## Macaca fascicularis non-specific protein-tyrosine kinase (PTK2)

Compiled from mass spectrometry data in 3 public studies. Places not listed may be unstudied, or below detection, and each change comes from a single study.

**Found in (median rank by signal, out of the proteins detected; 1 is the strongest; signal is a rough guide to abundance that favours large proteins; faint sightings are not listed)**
- cerebral cortex  rank 2400 of 5300 (1 study)
- liver  rank 2800 of 4300 (1 study)
- spinal cord  rank 3600 of 5200 (1 study)

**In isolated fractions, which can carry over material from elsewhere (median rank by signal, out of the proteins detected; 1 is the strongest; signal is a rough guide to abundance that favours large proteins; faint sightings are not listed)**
- cerebral cortex, synaptosomes  rank 1300 of 7900 (1 study)